BP2802, Exported protein, Bordetella pertussis

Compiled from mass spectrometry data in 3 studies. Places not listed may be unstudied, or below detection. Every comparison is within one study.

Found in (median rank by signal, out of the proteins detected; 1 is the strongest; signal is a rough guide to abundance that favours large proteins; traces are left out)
* cultured cells [no. 1500 of 2300 (1 study)]

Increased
* hfq deletion vs wild type, both in iron-replete medium, in Bordetella pertussis Tohama I cultured in Steiner-Scholte medium: 11-fold (n=4)
* hfq deletion vs wild type, both in iron-depleted medium, in Bordetella pertussis Tohama I cultured in Steiner-Scholte medium: quantified only in hfq mutant iron-depleted (n=4)
* JN1 rplN 5'-UTR mutant vs wild type, in Bordetella pertussis Tohama I bacterial cells grown in Stainer-Scholte medium: 1.7-fold (n=3)

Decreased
* iron-depleted vs iron-replete medium, wild type, in Bordetella pertussis Tohama I cultured in Steiner-Scholte medium: quantified only in WT iron-replete (n=4)
* iron-depleted vs iron-replete medium, hfq mutant, in Bordetella pertussis Tohama I cultured in Steiner-Scholte medium: 1.7-fold (n=4)